ASDURF – ASNSD1 upstream open reading frame protein in Homo sapiens

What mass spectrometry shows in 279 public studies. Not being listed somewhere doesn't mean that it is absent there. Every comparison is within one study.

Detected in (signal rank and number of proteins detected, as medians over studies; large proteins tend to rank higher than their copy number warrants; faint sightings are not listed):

• KM12 cells | rank 1800 of 6700 (1 study)
• double-positive cells | rank 1700 of 5800 (1 study)
• neurons | rank 1700 of 5800 (1 study)
• telencephalic organoids | rank 1800 of 5900 (1 study)
• Flp-In T-REx 293 cells | rank 2100 of 8300 (1 study)
• bone marrow plasma cells | rank 1500 of 3900 (1 study)
• OV81.2 cells | rank 2100 of 7200 (1 study)
• RCC4 cells | rank 2000 of 6300 (1 study)
• lymphoma cell lines | rank 2500 of 9100 (1 study)
• mobilized peripheral blood CD34+ cells | rank 2400 of 8300 (1 study)
• leukemic stem/progenitor cells | rank 2500 of 7800 (1 study)
• synovial fibroblasts | rank 1400 of 2200 (1 study)
• U1 cells (Homo sapiens with Human immunodeficiency virus 1) | rank 2400 of 6400 (1 study)
• blastocyst | rank 2300 of 5800 (1 study)
• T-REx-293 cells | rank 2500 of 7100 (2 studies)
• H460 cells | rank 2600 of 6500 (1 study)
• HT-29 cells | rank 3100 of 9100 (3 studies, 1800 to 4700)
• SK-N-SH cells (Homo sapiens with Severe acute respiratory syndrome coronavirus 2) | rank 2200 of 4600 (1 study)
• MV4-11 cells | rank 2900 of 8100 (2 studies, 2900 to 3000)
• Ramos cells | rank 2700 of 6800 (1 study)
• MEL202 R625G-DEG cells | rank 3000 of 7900 (1 study)
• MCF7 and T47D cells | rank 2900 of 7400 (1 study)
• DLD-1 cells | rank 3300 of 8900 (3 studies, 2500 to 3700)
• BeWo b30 cells | rank 2200 of 4000 (1 study)
• colorectal cancer organoids | rank 2700 of 6200 (1 study)
• A549 cells (Homo sapiens with Influenza A virus) | rank 3300 of 8800 (2 studies, 1200 to 5400)
• hTERT RPE-1 cells | rank 3100 of 7800 (2 studies, 2700 to 3400)
• BT40 cells | rank 2400 of 4600 (1 study)
• ovarian tumor | rank 3300 of 8900 (1 study)
• Kasumi-1 cells | rank 2400 of 4300 (2 studies, 1800 to 2900)
• OPM-2 cells | rank 3300 of 8100 (1 study)
• K029A cells | rank 2900 of 6300 (1 study)
• A549 cells | rank 3200 of 7400 (10 studies, middle half 2600 to 4200)
• H1299 cells | rank 3200 of 7500 (2 studies, 2900 to 3500)
• AC16 cells (Homo sapiens with Severe acute respiratory syndrome coronavirus 2) | rank 2500 of 4400 (1 study)
• A549 cells (Homo sapiens with Simian adenovirus Y25 with Severe acute respiratory syndrome coronavirus 2) | rank 3000 of 6400 (1 study)
• MEG-01 cells | rank 3200 of 7300 (2 studies, 2900 to 3500)
• prostate cancer cells | rank 2900 of 5800 (2 studies, 1100 to 4600)
• HEK293T cells | rank 3200 of 7100 (16 studies, middle half 2400 to 3900)
• PANC-1 cells | rank 3200 of 7200 (4 studies, 2300 to 4600)
• HEK293 cells | rank 3200 of 7100 (17 studies, middle half 2300 to 3600)
• mesangial cells | rank 3200 of 6800 (1 study)
• HMEC-1 cells | rank 2200 of 3300 (1 study)
• imBMEP-A cells | rank 2300 of 3500 (1 study)
• T-ALL cells | rank 3300 of 7500 (1 study)
• pancreatic cancer cell lines | rank 2300 of 3500 (1 study)
• Ishikawa cells | rank 3300 of 6800 (1 study)
• U937 cells | rank 2800 of 5100 (4 studies, 1500 to 4300)
• LP-1 cells | rank 3600 of 8100 (1 study)
• OVCAR-3 cells | rank 3700 of 8700 (2 studies)
• hematopoietic stem cells | rank 2300 of 3500 (1 study)
• aortic smooth muscle cells | rank 2900 of 5300 (1 study)
• MM.1S cells | rank 3300 of 6900 (2 studies, 2900 to 3700)
• HepG2 cells | rank 3600 of 8200 (7 studies, 2600 to 5000)
• AML cells | rank 3000 of 5700 (1 study)
• LM2 cells | rank 3400 of 7100 (1 study)
• cancer cell lines | rank 3300 of 6600 (1 study)
• OVCAR-8 cells | rank 3300 of 6600 (1 study)
• Flp-In 293 cells | rank 3600 of 7700 (1 study)
• Caco-2 cells (Homo sapiens with Severe acute respiratory syndrome coronavirus 2) | rank 2900 of 4900 (1 study)
• AMO-1 cells | rank 3000 of 5300 (1 study)
• U2OS cells | rank 3700 of 8000 (5 studies, 2600 to 4400)
• MRC-5 cells (Homo sapiens with Simian adenovirus Y25 with Severe acute respiratory syndrome coronavirus 2) | rank 3200 of 5900 (1 study)
• THP-1 cells | rank 3300 of 6200 (4 studies, 3000 to 4600)
• HMy2.C1R cells | rank 3700 of 7700 (1 study)
• HD-MB03 cells | rank 2800 of 4300 (2 studies, 2400 to 3100)
• Panc 10.05 cells | rank 3100 of 5500 (1 study)
• A375 cells | rank 3800 of 8000 (3 studies, 1100 to 4400)
• MRC-5 cells | rank 3300 of 5900 (1 study)
• MDA-MB-468 cells | rank 4500 of 11000 (1 study)
• iPSC-derived neuronal cells | rank 3800 of 7600 (1 study)
• NB1 cells | rank 4000 of 8300 (2 studies, 3300 to 4600)
• QBI-293 cells | rank 3700 of 7000 (1 study)
• neural progenitor cells | rank 3700 of 7300 (3 studies, 1100 to 4300)
• dermal microvascular endothelial cells | rank 3600 of 6700 (2 studies, 2700 to 4500)
• peripheral blood mononuclear cells | rank 3500 of 6300 (2 studies, 3100 to 3900)
• AC16 cells | rank 3600 of 6500 (2 studies, 3400 to 3700)
• iPSC-derived midbrain dopaminergic neurons | rank 3700 of 6800 (2 studies, 2900 to 4400)
• AsPC-1 cells | rank 3600 of 6700 (1 study)
• Jurkat cells | rank 3900 of 7500 (7 studies, 1100 to 5200)
• SH-SY5Y cells | rank 4000 of 8000 (10 studies, middle half 3700 to 4700)
• MIA PaCa-2 cells | rank 3500 of 6100 (6 studies, 2200 to 4700)
• Merkel cell carcinoma xenograft tumor (Homo sapiens with Mus musculus) | rank 4700 of 11000 (1 study)
• HPAC cells | rank 3600 of 6100 (1 study)
• PSN1 cells | rank 4300 of 8900 (1 study)
• OV231 cells | rank 3900 of 7200 (1 study)
• BE(2)-C cells | rank 4000 of 7400 (1 study)
• PC-3 cells | rank 4000 of 7600 (3 studies, 3700 to 5000)
• HEK293 Flp-In cells | rank 4300 of 8400 (1 study)
• colorectal tumor | rank 4200 of 8000 (2 studies, 3900 to 4500)
• KM12L4a cells | rank 3500 of 5600 (1 study)
• MCF7 cells | rank 4100 of 7600 (6 studies, 2500 to 4600)
• kidney tubular epithelial cells | rank 4600 of 9200 (1 study)
• embryonic stem cells | rank 4500 of 8900 (3 studies, 4200 to 6000)
• colon cancer cells | rank 3700 of 6100 (1 study)
• THP-1 macrophages | rank 3600 of 5600 (1 study)
• MDA-MB-231 cells | rank 4100 of 7300 (8 studies, middle half 3600 to 4500)
• GSC456 glioblastoma stem cells | rank 4000 of 7000 (1 study)
• 2-cell embryo | rank 3800 of 6100 (1 study)
• trophectoderm-like cells | rank 4500 of 8600 (1 study)
• SW620 cells | rank 4200 of 7300 (2 studies, 3800 to 4500)
• EA.hy926 cells | rank 4300 of 7900 (2 studies, 4300 to 4400)
• HAP1 cells | rank 4200 of 7400 (6 studies, 3400 to 4600)
• colon organoids | rank 4200 of 7500 (1 study)
• 293T cells (Homo sapiens with Severe acute respiratory syndrome coronavirus 2) | rank 4300 of 7600 (1 study)
• CD4+CCR6+ T cells | rank 3500 of 5000 (1 study)
• SW1990 cells | rank 4100 of 7000 (1 study)
• 293T cells | rank 4300 of 7600 (1 study)
• KURAMOCHI cells | rank 3500 of 5100 (1 study)
• GP2d cells | rank 3900 of 6200 (1 study)
• MCF10A cells | rank 4500 of 8400 (2 studies, 4300 to 4800)
• umbilical vein endothelial cells | rank 3900 of 6200 (2 studies, 3600 to 4200)
• A549 cells (Homo sapiens with Severe acute respiratory syndrome coronavirus 2) | rank 3900 of 6000 (2 studies, 2600 to 5100)
• LNCaP cells | rank 4400 of 7700 (2 studies, 4100 to 4600)
• naive T cells | rank 3700 of 5400 (1 study)
• WM239A cells | rank 4200 of 7200 (1 study)
• HCT116 cells | rank 4100 of 6700 (11 studies, middle half 3800 to 4500)
• induced pluripotent stem cells | rank 4500 of 8000 (4 studies, 2900 to 4700)
• MAST109 cells | rank 4700 of 8700 (1 study)
• cancer-associated fibroblasts | rank 4100 of 6400 (1 study)
• SW480 cells | rank 4500 of 7900 (3 studies, 3900 to 4600)
• AGS cells | rank 4100 of 6400 (2 studies, 3600 to 4600)
• MDA-MB-231-LM2 cells | rank 3800 of 5600 (1 study)
• articular chondrocytes | rank 4400 of 7200 (1 study)
• DKFZ-BT40 cells | rank 3900 of 5600 (1 study)
• skin organoid epidermis | rank 4300 of 7100 (1 study)
• K562 cells | rank 4300 of 7000 (9 studies, middle half 3200 to 4400)
• RC-K8 cells | rank 4600 of 7800 (1 study)
• microglia | rank 4400 of 7200 (1 study)
• cholangiocytes | rank 4500 of 7500 (1 study)
• A2780 cells | rank 4500 of 7600 (2 studies, 4200 to 4800)
• A549-ACE2 cells (Homo sapiens with Severe acute respiratory syndrome coronavirus 2) | rank 4100 of 6300 (1 study)
• synovial membrane | rank 4300 of 7000 (1 study)
• MFM223 and MDA-MB-231 cells | rank 4300 of 6900 (1 study)
• DAOY cells | rank 4400 of 7000 (1 study)
• Huh7 cells | rank 4600 of 7600 (7 studies, 3200 to 7400)
• H441 cells | rank 4600 of 7700 (2 studies, 4200 to 5100)
• DKFZ-BT66 cells | rank 4000 of 5700 (1 study)
• A549-ACE2 cells | rank 4200 of 6300 (1 study)
• KG-1a cells | rank 4100 of 6000 (1 study)
• TEX cells | rank 4300 of 6800 (1 study)
• kidney | rank 4200 of 6400 (1 study)
• head and neck squamous cell carcinoma tumor | rank 5100 of 9200 (1 study)
• T47D cells | rank 4400 of 6900 (1 study)
• UT-7 cells | rank 4100 of 5900 (1 study)
• SNU-C5 cells | rank 4800 of 8000 (1 study)
• SNU-C5 cells (Homo sapiens with Escherichia coli) | rank 5200 of 9100 (1 study)
• KCNR cells | rank 5100 of 8700 (1 study)
• LNCaP AI cells | rank 4500 of 6700 (1 study)
• prostate cancer organoids | rank 4600 of 7100 (1 study)
• Huh7 cells (Homo sapiens with Severe acute respiratory syndrome coronavirus 2) | rank 4800 of 7600 (1 study)
• SUM159PT cells | rank 4400 of 6400 (3 studies, 3400 to 5000)
• HUVEC | rank 5200 of 8900 (2 studies, 4500 to 5800)
• iPSC-derived astrocytes (Homo sapiens with JC polyomavirus) | rank 4800 of 7600 (1 study)
• osteosarcoma cells | rank 4700 of 7100 (1 study)
• iPSC-derived midbrain progenitor cells | rank 4500 of 6700 (1 study)
• Mast97 cells | rank 5200 of 8700 (1 study)
• COR-L24 cells | rank 5200 of 8500 (1 study)
• KM12SM cells | rank 4600 of 6700 (1 study)
• BLM cells | rank 5000 of 7700 (1 study)
• A549-hACE2 cells (Homo sapiens with Severe acute respiratory syndrome coronavirus 2) | rank 4700 of 6700 (1 study)
• EBC-1 cells | rank 4800 of 7100 (1 study)
• BT-549 cells | rank 4800 of 7000 (1 study)
• MD55A3 cells | rank 5000 of 7700 (1 study)
• 1BR3-hTERT cells | rank 4900 of 7400 (1 study)
• bone marrow mesenchymal stem cells | rank 4800 of 7100 (1 study)
• iPSC-derived dopaminergic neurons | rank 5400 of 8800 (1 study)
• iPSC-derived cardiomyocytes | rank 6100 of 11000 (1 study)
• lung adenocarcinoma cells | rank 4900 of 7100 (2 studies, 3900 to 6000)
• A-498 cells | rank 5100 of 7400 (1 study)
• breast | rank 5100 of 7300 (1 study)
• SK-MEL-147 cells | rank 5300 of 8000 (1 study)
• TT cells | rank 5400 of 8100 (1 study)
• OCI-Ly1 cells | rank 5400 of 7900 (1 study)
• SK-MEL-28 cells | rank 6300 of 11000 (1 study)
• iPSC-derived macrophages | rank 5800 of 9100 (1 study)
• NCI-H2030 cells | rank 5400 of 7900 (1 study)
• lung endothelial cells | rank 5600 of 8500 (1 study)
• aortic endothelial cells | rank 5700 of 8600 (1 study)
• kidney endothelial cells | rank 5700 of 8500 (1 study)
• endothelial colony forming cells | rank 5700 of 8300 (1 study)
• liver endothelial cells | rank 5800 of 8400 (1 study)
• brain endothelial cells | rank 5800 of 8500 (1 study)
• cardiac endothelial cells | rank 5900 of 8400 (1 study)
• foreskin fibroblasts | rank 6000 of 8800 (1 study)
• LS180 cells | rank 6900 of 11000 (1 study)
• NCI-H660 cells | rank 6600 of 9500 (1 study)
• 1321N1 cells | rank 7300 of 11000 (1 study)

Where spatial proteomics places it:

• ribosome | Flp-In 293 cells, CFBE41o- cells
• nucleus (UniProt gives cytoplasm) | U2OS cells

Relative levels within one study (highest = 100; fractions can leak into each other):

• haematopoietic and lymphoid cancer cell lines 100, stomach cancer cell lines 77, large intestine cancer cell lines 65, pancreas cancer cell lines 57, down to thyroid cancer cells 29
• HCC1599 cells 100, MDA-MB-468 cells 57, HCC1937 cells 50, MDA-MB-231 cells 46, down to HCC2157 cells 36
• G-361 cells 100, A375 cells 65, RPMI-7951 cells 62, SK-MEL-1 cells 50, down to SH-4 cells 48
• HuH-1 cells 100, PLC/PRF/5 cells 94, PH5CH hepatocytes 79, HLF cells 71, down to SNU-387 cells 31
• Panc 10.05 cells 100, AsPC-1 cells 83, HPAC cells 78, PANC-1 cells 72, down to SW1990 cells 57
• HuH-1 cells 100, PLC/PRF/5 cells 94, PH5CH cells 78, HLF cells 70, down to PH5CM-LTb1 cells 17
• NCI-H23 cells culture medium 100, NCI-H1975 cells culture medium 58, NCI-H1437 cells culture medium 42

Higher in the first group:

• non-peripartum cardiomyopathy vs healthy donors [left ventricular myocardium of adult women]: 1.8-fold (n=4)
• iPSC 201B7 vs parental dermal fibroblasts [human induced pluripotent stem cells 201B7 vs human dermal fibroblasts HDF1388 in culture]: 1.6-fold (n=3)

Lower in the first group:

• 22Rv1 prostate cancer cells vs benign RWPE-1 cells, both in MEM [human 22Rv1 prostate cancer cells vs human RWPE-1 benign prostate epithelial cells]: 2.5-fold (n=3)
• triple-negative breast tumor vs matched adjacent non-tumor tissue [surgically resected breast tissue from patients with triple-negative breast cancer]: 1.8-fold (n=9)
• orthochromatic stage vs polychromatophilic stage [FACS-sorted erythroid cells from in vitro differentiation of human CD34+ hematopoietic stem and progenitor cells]: 2.6-fold (n=4)
• invasive carcinoma vs FOXJ1-negative epithelium [laser-microdissected epithelial cells from human fallopian tube lesions and high-grade serous carcinoma]: 2.2-fold (n=6)
• MG132 vs DMSO in cysteine-free medium [human HEK293T cells]: 1.5-fold (n=4)
• MERS-CoV infection (24 h) vs mock [human Huh7 hepatoma cells]: 1.3-fold (n=3)
• Ngn2-induced neurons (18 days) vs hiPSCs [human hiPSC-derived Ngn2-induced neurons vs human hiPSCs]: 4.1-fold (n=2)
• day 7 of neuronal induction vs undifferentiated iPSCs [human iPSC-derived cells carrying doxycycline-inducible NGN2, cultured feeder-free]: 1.8-fold (n=3)
• day 14 of neuronal induction vs undifferentiated iPSCs [human iPSC-derived cells carrying doxycycline-inducible NGN2, cultured feeder-free]: 1.9-fold (n=3)
• day 17 of differentiation vs day 0 [human induced pluripotent stem cells differentiated into keratinocytes in culture]: 2.3-fold (n=5)
• CDS2 knockout vs control sgRNA [human K562 leukemia cells]: 2.7-fold (n=4)
• LIN28A overexpression vs empty vector [human K562 cells stably transduced with a lentiviral vector]: 1.8-fold (n=3)
• LNCaP prostate cancer cells vs benign RWPE-1 cells, both in MEM [human LNCaP prostate cancer cells vs human RWPE-1 benign prostate epithelial cells]: 1.6-fold (n=3)
• 10 nM R1881 vs ethanol vehicle [human LNCaP cells grown in charcoal-stripped serum medium]: 1.5-fold (n=3)
• co-culture with neural progenitor cells vs spheroids alone [human MCF-7 breast cancer cells FACS-sorted from 3D spheroids]: 3.3-fold (n=4)
• long-term estrogen-deprived (LTED) vs parental, both serum-starved and unstimulated [human MCF7 breast cancer cells]: 1.7-fold (n=3)
• tamoxifen-resistant (TAMR) vs parental, both serum-starved and unstimulated [human MCF7 breast cancer cells]: 2.3-fold (n=3)
• long-term estrogen-deprived (LTED) cells in their own estrogen-free medium vs parental cells in normal medium [human MCF7 breast cancer cells]: 2.4-fold (n=3)
• tamoxifen-resistant (TAMR) cells with 4-hydroxytamoxifen vs parental cells in normal medium [human MCF7 breast cancer cells]: 1.9-fold (n=3)
• long-term estrogen deprivation vs parental regular medium [human MCF7 breast cancer cells]: 2.6-fold (n=3)
• palbociclib (7 days) vs DMSO, in serum-containing medium [human MDA-MB-231 breast cancer cells]: 1.4-fold (n=2)
• diclofenac (6 h) vs untreated [primary human hepatocytes in culture]: 1.6-fold (n=3)
• day 3 vs day 0 of neuronal induction, 2D culture [human ReNcell neural stem cells differentiated into neurons]: 1.7-fold (n=2)
• day 8 vs day 0 of neuronal induction, 2D culture [human ReNcell neural stem cells differentiated into neurons]: 1.8-fold (n=2)
• day 18 vs day 0 of neuronal induction, 2D culture [human ReNcell neural stem cells differentiated into neurons]: 1.6-fold (n=2)
• day 3 vs day 0 of neuronal induction, 3D culture [human ReNcell neural stem cells differentiated into neurons]: 1.4-fold (n=2); this study has 2 more such comparisons
• retinoic acid then retinoic acid plus TPA in 10% FBS for 6 days vs undifferentiated [human SH-SY5Y neuroblastoma cells]: 1.7-fold (n=3)
• Semliki Forest virus infection vs mock [human THP-1 cells]: 1.8-fold (n=4)

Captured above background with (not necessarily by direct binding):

• GFP-RPB1 pull-down vs blocked beads, UV-irradiated wild-type cells [GFP-Trap pull-downs from human cells expressing GFP-RPB1]: 17-fold (n=4)
• RAF1 K375M-TurboID vs GFP-TurboID, both in full medium [streptavidin pull-downs of biotinylated proteins from human cells with doxycycline-inducible TurboID fusions]: 5.4-fold (n=3)
• RAF1 K375M-TurboID vs GFP-TurboID, both serum starved for 20 h [streptavidin pull-downs of biotinylated proteins from human cells with doxycycline-inducible TurboID fusions]: 3.6-fold (n=3)
• RAF1 K375M-TurboID vs GFP-TurboID, both amino acid starved for 30 min [streptavidin pull-downs of biotinylated proteins from human cells with doxycycline-inducible TurboID fusions]: 6.7-fold (n=3)
• RAF1 catalytic domain-TurboID vs GFP-TurboID, both in full medium [streptavidin pull-downs of biotinylated proteins from human cells with doxycycline-inducible TurboID fusions]: 3.4-fold (n=3); this study has 2 more such comparisons
• PIH1D1 BioID vs EGFP BioID, with FBS [streptavidin pull-downs of BioID-labelled proteins from human Flp-In T-REx 293 cells]: 29-fold (n=3)
• PIH1D1 BioID vs EGFP BioID, starvation [streptavidin pull-downs of BioID-labelled proteins from human Flp-In T-REx 293 cells]: 42-fold (n=3)
• RPAP3 BioID vs EGFP BioID, with FBS [streptavidin pull-downs of BioID-labelled proteins from human Flp-In T-REx 293 cells]: 110-fold (n=3)
• RPAP3 BioID vs EGFP BioID, starvation [streptavidin pull-downs of BioID-labelled proteins from human Flp-In T-REx 293 cells]: 120-fold (n=3); this study has 2 more such comparisons
• PP1alpha pull-down vs GFP alone [Strep-Tactin pull-downs from human HEK293 Flp-In T-REx cells stably expressing Strep-HA tagged bait proteins]: quantified only in PP1alpha bait (n=3)
• FLAG-POLR3B wild type pull-down vs empty FLAG vector, both with riluzole [anti-FLAG pull-downs from human HEK293 cells transfected with FLAG-tagged constructs]: quantified only in WT riluzole (n=3)
• FLAG-POLR3B R103H pull-down vs empty FLAG vector, both with riluzole [anti-FLAG pull-downs from human HEK293 cells transfected with FLAG-tagged constructs]: quantified only in R103H riluzole (n=3)
• ASDURF-FLAG pull-down vs empty FLAG vector [anti-FLAG pull-downs from human HEK293T cells]: quantified only in ASDURF-FLAG (n=3)
• PPP1CA-FLAG pull-down (non-targeting siRNA) vs empty FLAG vector [anti-FLAG pull-downs from human HEK293T cells]: quantified only in PPP1CA siCTRL (n=3)
• PPP1CA-FLAG pull-down (URI1 siRNA) vs empty FLAG vector [anti-FLAG pull-downs from human HEK293T cells]: quantified only in PPP1CA siURI1 (n=3)
• wild-type RPAP3-FLAG pull-down vs empty FLAG vector [anti-FLAG pull-downs from human HEK293T cells]: quantified only in RPAP3 WT (n=3)
• wild-type URI1-FLAG pull-down vs empty FLAG vector [anti-FLAG pull-downs from human HEK293T cells]: quantified only in URI1 WT (n=3)
• wild-type 3xFLAG-RPAP3 pull-down vs empty FLAG vector [anti-FLAG pull-downs from human HEK293T cells]: quantified only in RPAP3 WT (n=3)

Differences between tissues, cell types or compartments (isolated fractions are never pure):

• CAF secretome vs colorectal cancer cell secretome [Homo sapiens culture medium]: 1.8-fold lower (n=9)
• nucleus vs cytosol, resting cells [Homo sapiens CD4+ T cells]: 3.2-fold lower (n=3)
• membrane/organelle fraction vs cytosol, resting cells [Homo sapiens CD4+ T cells]: 2.2-fold lower (n=3)
• hiPS cells vs HEK293 cells, both carrying inducible KRAB-dCas9 [Homo sapiens]: 5.9-fold lower (n=3)
• hSYN1::dTomato+ neurons vs SOX2::EGFP+ progenitors at day 40 [Homo sapiens]: 1.6-fold lower (n=3)

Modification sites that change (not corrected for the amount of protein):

• S42 phosphorylation (L0R819): 10% serum (10 min) vs untreated [human DLD-1 cells]: 14-fold lower (n=4)